## bkdA1, 2-oxoisovalerate dehydrogenase subunit alpha in Pseudomonas aeruginosa

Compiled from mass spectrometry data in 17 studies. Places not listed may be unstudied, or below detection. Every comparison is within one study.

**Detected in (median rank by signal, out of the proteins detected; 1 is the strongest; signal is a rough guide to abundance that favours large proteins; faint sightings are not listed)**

- cultured cells  no. 340 of 2700 (14 studies, middle half 200 to 670)
- cultured cells (Pseudomonas aeruginosa with Pseudomonas phage WCHPA-P1)  no. 810 of 3400 (1 study)
- pellicle biofilm  no. 680 of 1800 (1 study)
- cultured cells (Pseudomonas aeruginosa with Pseudomonas phage phiKZ)  no. 1000 of 3000 (2 studies, 720 to 1400)

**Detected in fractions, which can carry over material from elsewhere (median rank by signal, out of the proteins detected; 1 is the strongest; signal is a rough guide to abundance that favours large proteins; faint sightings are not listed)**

- cultured cells, membranes  no. 380 of 3600 (1 study)

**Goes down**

- Pseudomonas aeruginosa UCBPP-PA14 cells in MOPS minimal medium; nutrient-replete growth vs 48 h nitrogen starvation: 24-fold (n=4)